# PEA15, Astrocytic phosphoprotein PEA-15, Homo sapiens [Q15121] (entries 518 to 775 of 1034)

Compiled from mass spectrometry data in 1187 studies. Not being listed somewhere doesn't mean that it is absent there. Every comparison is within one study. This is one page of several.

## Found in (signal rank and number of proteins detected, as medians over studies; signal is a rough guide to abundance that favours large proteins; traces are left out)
• induced regulatory T cells  rank 1700 of 3500 (1 study)
• A549-ACE2 cells (Homo sapiens with Severe acute respiratory syndrome coronavirus 2)  rank 2100 of 5400 (2 studies)
• A549 cells (Homo sapiens with Influenza B virus)  rank 2100 of 5300 (1 study)
• Ramos cells  rank 1900 of 4500 (5 studies, 930 to 3600)
• NCI-H23 cells  rank 2100 of 5400 (2 studies, 890 to 3400)
• memory T cells  rank 2100 of 5500 (1 study)
• T-REx-293 cells  rank 2700 of 8900 (1 study)
• LS1034 cells  rank 2600 of 7900 (1 study)
• GSC456 glioblastoma stem cells  rank 2400 of 7000 (1 study)
• appendix  rank 1300 of 2000 (1 study)
• rectal cancer  rank 1800 of 4000 (1 study)
• skull  rank 1900 of 4200 (2 studies, 1500 to 2200)
• A2780 cells  rank 2500 of 7300 (3 studies, 1300 to 4800)
• skeletal muscle fibers  rank 1700 of 3200 (1 study)
• HEK293 cells  rank 2300 of 6200 (38 studies, middle half 1500 to 3500)
• NCI-H1568 cells  rank 2500 of 7200 (1 study)
• kidney cortex  rank 2300 of 6200 (1 study)
• fibroblasts (Homo sapiens with human cytomegalovirus)  rank 2400 of 6600 (1 study)
• JSQ-3 cells  rank 1700 of 3300 (1 study)
• type 1 skeletal muscle fibers  rank 1300 of 1900 (1 study)
• OECM-1 cells  rank 2400 of 6700 (1 study)
• type 2 skeletal muscle fibers  rank 1300 of 1900 (1 study)
• Calu-3 cells  rank 2600 of 7400 (2 studies, 900 to 4200)
• OVCAR-8 cells  rank 2400 of 6300 (2 studies, 990 to 3800)
• AGS cells  rank 2200 of 5300 (3 studies, 1800 to 2600)
• embryonic stem cells  rank 2600 of 7200 (5 studies, 2400 to 4200)
• neutrophils  rank 1800 of 3800 (2 studies, 1600 to 2100)
• esophageal epithelium  rank 1500 of 2500 (1 study)
• MAST109 cells  rank 2800 of 8700 (1 study)
• SU.86.86 cells  rank 2700 of 7900 (1 study)
• BE(2)-C cells  rank 1800 of 3500 (1 study)
• A549-ACE2 cells  rank 2200 of 5400 (2 studies, 2100 to 2400)
• MIA PaCa-2 cells  rank 2200 of 5200 (10 studies, middle half 1500 to 2500)
• HepaRG cells  rank 1500 of 2400 (1 study)
• monocytes (Homo sapiens with Zika virus)  rank 1600 of 2800 (1 study)
• pancreatic duct-like organoids  rank 2200 of 5200 (2 studies, 2000 to 2500)
• uterine fluid  rank 1500 of 2400 (1 study)
• HPAC cells  rank 2000 of 4300 (2 studies, 1300 to 2800)
• jejunal mucosa  rank 2500 of 6400 (1 study)
• lymphoblastoid cells  rank 1900 of 3600 (2 studies, 1600 to 2100)
• cultured breast cell line  rank 2600 of 6900 (1 study)
• KCNR cells  rank 2900 of 8700 (1 study)
• H4 neuroglioma cells  rank 1800 of 3500 (1 study)
• LP-1 cells  rank 2800 of 8100 (1 study)
• heart  rank 1900 of 3600 (4 studies, 960 to 2800)
• midbrain organoids  rank 2100 of 4400 (2 studies, 1000 to 3100)
• A431/CCKBR cells  rank 1900 of 3500 (1 study)
• epithelium overlying fibroblastic foci  rank 1600 of 2500 (1 study)
• vertebra  rank 2400 of 5700 (1 study)
• pancreatic β-like cell spheroids  rank 1500 of 2400 (1 study)
• LNCaP AI cells  rank 2600 of 6700 (1 study)
• esophagus  rank 2500 of 5900 (2 studies, 2200 to 2700)
• CHME3 cells  rank 2000 of 3800 (1 study)
• valve interstitial cells  rank 2800 of 7600 (1 study)
• Mast97 cells  rank 3000 of 8700 (1 study)
• Ewing sarcoma cells  rank 2800 of 7300 (1 study)
• Huh7 cells  rank 2900 of 7700 (6 studies, 340 to 4600)
• SET-2 cells  rank 2500 of 5900 (1 study)
• placenta barrier model  rank 2700 of 7000 (1 study)
• kidney organoids  rank 1900 of 3500 (1 study)
• Patu-T cells  rank 1700 of 2800 (1 study)
• Caco-2 cells  rank 2400 of 5200 (5 studies, 1400 to 3500)
• MDA-MB-468 cells  rank 2500 of 5600 (5 studies, 1800 to 5200)
• Jurkat cells  rank 2700 of 6700 (10 studies, middle half 2300 to 3000)
• liver  rank 2300 of 4800 (15 studies, middle half 1800 to 2400)
• A549 cells (Homo sapiens with Influenza A virus)  rank 2800 of 7100 (4 studies, 1900 to 4800)
• LNCaP cells  rank 2600 of 6300 (5 studies, 840 to 3100)
• cultured cancer cells  rank 3000 of 8300 (1 study)
• T cells  rank 2000 of 3700 (3 studies, 1300 to 2500)
• fibroblasts (Homo sapiens with Human betaherpesvirus 5)  rank 2700 of 6900 (1 study)
• bile duct  rank 2300 of 4600 (1 study)
• THP-1 cells  rank 2400 of 5100 (11 studies, middle half 1100 to 2900)
• honeycomb cyst airway  rank 2000 of 3500 (1 study)
• NCH82 cells  rank 1700 of 2600 (1 study)
• synovial membrane  rank 2800 of 7000 (1 study)
• HD-MB03 cells  rank 2200 of 4300 (2 studies, 2100 to 2300)
• HCT116 cells  rank 2600 of 5900 (24 studies, middle half 2200 to 3700)
• ileum  rank 2000 of 3500 (1 study)
• occipital artery  rank 2200 of 4200 (1 study)
• gingival crevicular fluid (Homo sapiens with microbial community)  rank 1700 of 2500 (1 study)
• pelvis bone marrow  rank 2500 of 5500 (1 study)
• ovarian carcinoma  rank 2200 of 4400 (1 study)
• AML cells  rank 2600 of 6000 (3 studies, 2300 to 3300)
• dermal microvascular endothelial cells  rank 2800 of 6700 (2 studies, 2200 to 3400)
• OV81.2 cells  rank 2900 of 7200 (1 study)
• exocrine pancreas  rank 2600 of 5800 (2 studies, 2500 to 2600)
• OCI-AML2 cells  rank 2500 of 5200 (2 studies, 2100 to 2900)
• Hs 578T cells  rank 2600 of 5600 (2 studies, 2300 to 2900)
• HFFF2 cells (Homo sapiens with Human betaherpesvirus 5)  rank 2800 of 6800 (1 study)
• cervical squamous cell carcinoma cells  rank 2800 of 6300 (1 study)
• HFF cells infected with parasites (Toxoplasma gondii with Homo sapiens)  rank 2200 of 4000 (1 study)
• HFFF-TERT fibroblasts (Homo sapiens with Human betaherpesvirus 5)  rank 2900 of 7000 (2 studies, 2600 to 3200)
• TT cells  rank 3200 of 8100 (1 study)
• peripheral blood mononuclear cells  rank 2800 of 6300 (3 studies, 790 to 3400)
• kidney tubulointerstitium  rank 2900 of 6800 (1 study)
• naive T cells  rank 2600 of 5400 (1 study)
• CD4+ CAR-T cells  rank 2500 of 5100 (1 study)
• craniopharyngioma  rank 2200 of 3600 (1 study)
• H1944 cells  rank 1800 of 2700 (1 study)
• HepG2 cells  rank 2900 of 6700 (10 studies, middle half 1800 to 3400)
• thymus  rank 2000 of 3100 (1 study)
• astrocytes (Homo sapiens with Human immunodeficiency virus 1 with Severe acute respiratory syndrome coronavirus 2)  rank 2700 of 5600 (1 study)
• UT-7 cells  rank 2800 of 5900 (1 study)
• lung adenocarcinoma cells  rank 3100 of 7100 (2 studies, 2400 to 3700)
• pluripotent stem cells  rank 2700 of 5600 (1 study)
• kidney tubules  rank 2600 of 5000 (1 study)
• Kasumi-1 cells  rank 2400 of 4500 (3 studies, 2400 to 3400)
• QBI-293 cells  rank 3000 of 7000 (1 study)
• THP-1 macrophages (Homo sapiens with Vaccinia virus)  rank 3100 of 7200 (1 study)
• NALM-6 cells  rank 3300 of 8100 (1 study)
• U937 cells  rank 2700 of 5400 (6 studies, 1500 to 4800)
• SIG-M5 cells  rank 2800 of 5800 (1 study)
• NB4 cells  rank 2900 of 6000 (1 study)
• proximal tubular epithelial cells  rank 3000 of 6400 (1 study)
• HPAF-II cells  rank 2300 of 3800 (2 studies, 1700 to 2800)
• ovarian clear cell carcinoma cells  rank 2900 of 6100 (1 study)
• Caco-2 cells (Homo sapiens with Severe acute respiratory syndrome coronavirus 2)  rank 2700 of 5100 (4 studies, 1700 to 3500)
• HEL92.1.7 cells  rank 2900 of 5800 (1 study)
• HL-60 cells  rank 2800 of 5600 (2 studies, 2100 to 3500)
• skin-derived mast cells  rank 2400 of 4100 (1 study)
• SKM-1 cells  rank 2900 of 6000 (1 study)
• metastatic pancreatic ductal adenocarcinoma tumor  rank 3200 of 7000 (1 study)
• DU145 cells  rank 3000 of 6200 (2 studies, 2500 to 3400)
• Burkitt lymphoma tumor  rank 2600 of 4900 (1 study)
• hESC-derived organoids  rank 3200 of 7200 (1 study)
• activated CD4+ T cells  rank 2200 of 3400 (1 study)
• PEO1 cells  rank 3000 of 6300 (1 study)
• HAP1 cells  rank 3300 of 7400 (6 studies, 1400 to 5400)
• gastric cancer cell lines  rank 3300 of 7500 (1 study)
• patient-derived tumoroids  rank 3100 of 6600 (1 study)
• UPMM2 cells  rank 2100 of 3000 (1 study)
• mammary epithelial and breast cancer cell lines  rank 2500 of 4300 (1 study)
• colon goblet cells  rank 3200 of 6800 (1 study)
• oral squamous cell carcinoma  rank 2600 of 4600 (1 study)
• bone marrow stromal stem cells  rank 2400 of 3700 (1 study)
• HT-29 cells  rank 3600 of 8300 (4 studies, 2500 to 4500)
• MEL202 R625G-DEG cells  rank 3500 of 7900 (1 study)
• OCI-AML5 cells  rank 3000 of 5900 (1 study)
• AsPC-1 cells  rank 2700 of 4600 (2 studies, 1600 to 3700)
• NCI-H660 cells  rank 3900 of 9500 (1 study)
• cultured adipocytes  rank 3100 of 6000 (1 study)
• 3D bone model  rank 2300 of 3300 (1 study)
• mammary xenograft tumor (Homo sapiens with Mus musculus)  rank 3600 of 8100 (1 study)
• testis  rank 3100 of 5700 (1 study)
• SK-N-BE(2) cells (Homo sapiens with Human alphaherpesvirus 3)  rank 3000 of 5600 (1 study)
• cancer cell lines  rank 3400 of 6900 (2 studies, 2900 to 3900)
• CD8+ CAR-T cells  rank 3200 of 6400 (1 study)
• thoracic aorta  rank 3400 of 6800 (1 study)
• renal proximal tubular epithelial cells  rank 3300 of 6400 (1 study)
• KG-1 cells  rank 3200 of 6000 (1 study)
• renal proximal tubular epithelial cells (Homo sapiens with BK polyomavirus)  rank 3300 of 6400 (1 study)
• HCCLM3 cells  rank 3200 of 5800 (1 study)
• KG-1a cells  rank 3200 of 6000 (1 study)
• embryoid bodies  rank 3500 of 7200 (1 study)
• SK-N-BE(2) cells  rank 3400 of 6600 (2 studies, 2900 to 3800)
• induced hepatocytes  rank 3200 of 5900 (1 study)
• colorectal adenoma  rank 3000 of 5200 (2 studies, 2700 to 3300)
• HSMM-C3 cells  rank 2700 of 4100 (1 study)
• LS180 cells  rank 4400 of 11000 (1 study)
• IGROV1 cells  rank 3100 of 5200 (1 study)
• CaOV3 cells  rank 3000 of 5000 (1 study)
• colon organoids  rank 3000 of 4800 (2 studies, 890 to 5100)
• MEG-01 cells  rank 3700 of 7300 (2 studies, 3100 to 4300)
• H9 embryonic stem cells  rank 2900 of 4600 (1 study)
• A549 cells (Homo sapiens with Human adenovirus C serotype 5)  rank 3300 of 5600 (1 study)
• ML-2 cells  rank 3300 of 5800 (1 study)
• CD4+CCR6+ T cells  rank 3100 of 5000 (1 study)
• T-ALL cells  rank 3800 of 7500 (1 study)
• PSN1 cells  rank 4100 of 8900 (1 study)
• pleura  rank 3300 of 5500 (1 study)
• NCI-H292 cells  rank 3400 of 6000 (1 study)
• 293T cells  rank 3200 of 5400 (2 studies, 1300 to 5200)
• peripheral blood leukemia cells  rank 3400 of 5700 (2 studies, 3200 to 3500)
• OKF6/TERT1 cells  rank 2900 of 4100 (1 study)
• nasal epithelium ALI culture  rank 2900 of 4300 (1 study)
• EOL-1 cells  rank 3400 of 5900 (1 study)
• nasal epithelium ALI culture (Homo sapiens with Severe acute respiratory syndrome coronavirus 2)  rank 3000 of 4300 (1 study)
• pelvis  rank 3400 of 5400 (1 study)
• KM12C cells  rank 3800 of 6800 (1 study)
• HBEC3-KT cells  rank 3100 of 4600 (1 study)
• Mono-Mac-6 cells  rank 3500 of 6000 (1 study)
• GP2d cells  rank 3600 of 6200 (1 study)
• bone marrow plasma cells  rank 3300 of 4900 (2 studies, 2500 to 4100)
• KYSE-270 cells  rank 4300 of 8300 (1 study)
• A673 cells  rank 3700 of 6300 (1 study)
• mesangial cells  rank 3900 of 6800 (1 study)
• SEM cells  rank 4300 of 8100 (1 study)
• RS4;11 cells  rank 3700 of 5800 (1 study)
• jejunal enteroids  rank 4000 of 6700 (1 study)
• MM6 cells  rank 3800 of 5900 (1 study)
• Ewing sarcoma xenograft tumors (Homo sapiens with Mus musculus)  rank 3700 of 5600 (1 study)
• TEX cells  rank 4100 of 6800 (1 study)
• transplanted colon organoids  rank 4100 of 6700 (1 study)
• retinal pigment epithelium  rank 4300 of 7100 (1 study)
• SW620 cells  rank 4300 of 7300 (2 studies, 3800 to 4900)
• intestinal organoid monolayers (Homo sapiens with microbial community)  rank 4100 of 6300 (1 study)
• ME-1 cells  rank 3900 of 5800 (1 study)
• peripheral blood AML blasts  rank 3900 of 5500 (1 study)
• RC-K8 cells  rank 4600 of 7800 (1 study)
• OCI-Ly1 cells  rank 4800 of 7900 (1 study)
• LM2 cells  rank 4600 of 7400 (1 study)
• A549-hACE2 cells  rank 4500 of 6700 (1 study)
• iPSC-derived endothelial cells  rank 4500 of 6700 (1 study)
• KM12SM cells  rank 4500 of 6700 (1 study)
• A549-hACE2 cells (Homo sapiens with Severe acute respiratory syndrome coronavirus 2)  rank 4500 of 6700 (1 study)
• OV231 cells  rank 4800 of 7200 (1 study)
• Flp-In T-REx 293 cells  rank 5200 of 8300 (1 study)
• urothelial cells  rank 5200 of 7500 (1 study)
• urothelial cells (Homo sapiens with BK polyomavirus)  rank 5200 of 7500 (1 study)
• SW1463 cells  rank 5900 of 8600 (1 study)

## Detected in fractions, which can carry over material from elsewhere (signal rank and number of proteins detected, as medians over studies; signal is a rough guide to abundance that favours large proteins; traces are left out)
• hippocampus, lysis buffer extract  rank 110 of 4300 (1 study)
• endothelial cell-pericyte junctions, cell-cell junctions  rank 55 of 630 (1 study)
• cerebral cortex, synaptosomes  rank 68 of 840 (1 study)
• MDA-MB-231 cells, cytosol  rank 180 of 4200 (1 study)
• retina, lysis buffer extract  rank 180 of 4400 (1 study)
• fetal cortex cerebroids, cellular CHAPS-soluble fraction  rank 160 of 2700 (1 study)
• myotubes, culture medium  rank 160 of 2500 (1 study)
• brain, total lysate  rank 110 of 1100 (1 study)
• frontal cortex, sarkosyl-insoluble fraction  rank 130 of 1400 (2 studies, 110 to 140)
• frontal cortex, high-speed pellet  rank 130 of 1100 (1 study)
• hippocampus, RIPA buffer extract  rank 260 of 4200 (1 study)
• retina, RIPA buffer extract  rank 320 of 4600 (1 study)
• engineered vascular tissue, soluble extract  rank 460 of 8100 (1 study)
• brain white matter, myelin  rank 340 of 4600 (1 study)
• frontal cortex, aggregate-depleted supernatant  rank 200 of 1500 (1 study)
• SW480 cells, culture medium  rank 410 of 5100 (1 study)
• Jurkat cells, SMA-resistant membranes  rank 220 of 1500 (1 study)
• iPSC-derived astrocytes, culture medium  rank 340 of 3100 (1 study)
• cancer-associated myofibroblasts, culture medium  rank 200 of 1000 (1 study)
• virions (Human betaherpesvirus 5 with Homo sapiens)  rank 330 of 2800 (1 study)
• brain, extracellular matrix  rank 230 of 1200 (1 study)
• IMR-90 cells, soluble fraction  rank 570 of 7100 (1 study)
• fibroblasts, mitochondria-enriched membranes  rank 400 of 3100 (1 study)
• brain, sarkosyl-insoluble fraction  rank 370 of 2500 (1 study)
• hippocampus, extracellular vesicles  rank 230 of 870 (1 study)
• middle frontal gyrus, membranes  rank 330 of 1700 (1 study)
• pancreatic stellate cells, culture medium  rank 370 of 2100 (1 study)
• substantia nigra, neuromelanin granules  rank 340 of 1800 (1 study)
• fetal cortex cerebroids, soluble ECM fraction  rank 460 of 2800 (1 study)
• neuroblastoma xenograft, plasma membrane  rank 580 of 4400 (1 study)
• iPSC-derived astrocytes, extracellular vesicles  rank 550 of 3600 (1 study)
• amniotic mesenchymal stem cells, culture medium  rank 290 of 970 (1 study)
• spinal cord, synaptoneurosomes  rank 700 of 5500 (1 study)
• brain microvascular endothelial cells, culture medium  rank 390 of 1700 (1 study)
• glioblastoma cells, culture medium  rank 490 of 2400 (1 study)
• stem cells from human exfoliated deciduous teeth, culture medium  rank 500 of 2100 (1 study)
• fibroblasts, cytosol  rank 850 of 6100 (1 study)
• white matter, extracellular vesicles  rank 650 of 3500 (1 study)
• NB-EBC1 cells, plasma membrane  rank 790 of 5000 (1 study)
• iPSC-derived astrocytes, extracellular vesicles (Homo sapiens with JC polyomavirus)  rank 680 of 3600 (1 study)
• BJ fibroblasts, protein aggregates  rank 450 of 1500 (1 study)
• fibroblasts, cytosol (Homo sapiens with Murine respirovirus)  rank 900 of 5900 (1 study)
• MDA-MB-231 cells, sheddome supernatant  rank 540 of 2100 (1 study)
• seminal plasma, extracellular vesicles  rank 600 of 2200 (1 study)
• foreskin fibroblasts, cytoplasm  rank 980 of 5900 (1 study)
• bone marrow mesenchymal stromal cells, culture medium  rank 580 of 1900 (1 study)
• cancer-associated fibroblasts, culture medium  rank 860 of 4100 (1 study)
• cerebral cortex, synaptoneurosomes  rank 990 of 5400 (1 study)